# Cricetulus griseus I79_017602 – UPF0696 protein C11orf68-like

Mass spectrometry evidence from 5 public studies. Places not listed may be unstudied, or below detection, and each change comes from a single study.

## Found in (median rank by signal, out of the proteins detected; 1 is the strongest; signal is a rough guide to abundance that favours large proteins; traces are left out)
* CHO cells  #660 of 1100 (1 study)
* CHO-K1 cells  #1400 of 4400 (3 studies, 810 to 1500)
* CHO-K1GS cells  #2800 of 4700 (1 study)

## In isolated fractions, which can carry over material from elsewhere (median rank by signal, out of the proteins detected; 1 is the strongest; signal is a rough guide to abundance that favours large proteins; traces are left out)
* CHO cells, culture medium  #360 of 1400 (1 study)